## Macaca mulatta DNAJA2 – DnaJ homolog subfamily A member 2 [G7NP88]

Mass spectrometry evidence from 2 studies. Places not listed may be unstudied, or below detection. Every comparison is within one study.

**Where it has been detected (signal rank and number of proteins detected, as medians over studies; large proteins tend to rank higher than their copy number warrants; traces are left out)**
frontal pole | rank 840 of 6000 (1 study)
duodenum | rank 830 of 5900 (1 study)
supramarginal gyrus | rank 870 of 6200 (1 study)
hypothalamus | rank 890 of 6100 (1 study)
thymus | rank 960 of 6800 (1 study)
liver | rank 850 of 4900 (1 study)
superior temporal gyrus | rank 990 of 6000 (1 study)
pituitary gland | rank 1200 of 7200 (1 study)
heart | rank 850 of 3300 (1 study)
spleen | rank 1200 of 6400 (1 study)
ileocecum | rank 1100 of 5300 (1 study)
fallopian tube | rank 1200 of 6400 (1 study)
adrenal gland | rank 1300 of 7100 (1 study)
hippocampus | rank 1300 of 5800 (1 study)
seminal plasma | rank 740 of 1600 (1 study)
ovary | rank 1200 of 4400 (1 study)
facial skin | rank 1100 of 3400 (1 study)
femoral artery | rank 1200 of 3500 (1 study)
thyroid gland | rank 1500 of 5000 (1 study)
skin of back | rank 1600 of 5300 (1 study)
pancreas | rank 1700 of 5300 (1 study)
skeletal muscle | rank 1400 of 2000 (1 study)
uterus | rank 2200 of 4800 (1 study)
lung | rank 2500 of 6200 (1 study)
kidney | rank 2400 of 5900 (1 study)
carotid artery | rank 2100 of 4500 (1 study)
aortic arch | rank 2300 of 4800 (1 study)
cecum | rank 2900 of 6500 (1 study)
stomach | rank 3000 of 6600 (1 study)
femoral vein | rank 2200 of 3300 (1 study)